## IFD6 (Ifd6p) in Candida albicans

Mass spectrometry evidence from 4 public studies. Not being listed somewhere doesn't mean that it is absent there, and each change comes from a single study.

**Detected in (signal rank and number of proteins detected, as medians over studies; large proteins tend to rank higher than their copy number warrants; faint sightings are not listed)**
* cultured cells	#900 of 3400 (2 studies, 880 to 930)
* bone marrow-derived macrophages (Mus musculus with Candida albicans)	#2200 of 9300 (1 study)

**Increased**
* Lee medium vs YNB minimal medium, in Candida albicans SC5314 cells: 5.1× (n=4)
* gid5 deletion vs wild type, in Candida albicans cells: 3.5× (n=3)
* gid4 deletion vs wild type, before copper stress, in Candida albicans cells: 2× (n=3)
* gid4 deletion vs wild type, 15 min copper stress, in Candida albicans cells: 2× (n=3)
* gid4 deletion vs wild type, 60 min copper stress, in Candida albicans cells: 1.6× (n=2)